TPPP3 (Tubulin polymerization-promoting protein family member 3), Equus caballus [A0A9L0T629]

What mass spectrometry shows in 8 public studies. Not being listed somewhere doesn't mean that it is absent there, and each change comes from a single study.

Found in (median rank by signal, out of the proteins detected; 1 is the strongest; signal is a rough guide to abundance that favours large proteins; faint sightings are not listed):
* deep digital flexor tendon [no. 250 of 3900 (1 study)]
* common digital extensor tendon [no. 290 of 3800 (1 study)]
* superficial digital flexor tendon [no. 340 of 4600 (1 study)]
* uterine fluid [no. 160 of 360 (1 study)]
* synovial fluid [no. 270 of 670 (1 study)]
* right atrium [no. 680 of 3900 (2 studies, 580 to 770)]
* left atrium [no. 760 of 3100 (3 studies, 430 to 820)]
* right ventricle [no. 940 of 4600 (1 study)]
* endometrium [no. 720 of 2000 (1 study)]
* left ventricle [no. 980 of 3600 (2 studies, 840 to 1100)]
* articular cartilage [no. 900 of 3000 (1 study)]